Title: Adaptor-related protein complex 3, sigma 2 subunit (AP3S2), Bos taurus [Q1JPI2]

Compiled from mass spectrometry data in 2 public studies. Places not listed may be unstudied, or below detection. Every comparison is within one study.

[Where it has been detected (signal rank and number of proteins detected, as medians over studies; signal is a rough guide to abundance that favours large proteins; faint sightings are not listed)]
* MDBK cells | #1700 of 3100 (1 study)
* MDBK cells (Bos taurus with Caprine alphaherpesvirus 1) | #1800 of 3100 (1 study)
* kidney | #2700 of 5200 (1 study)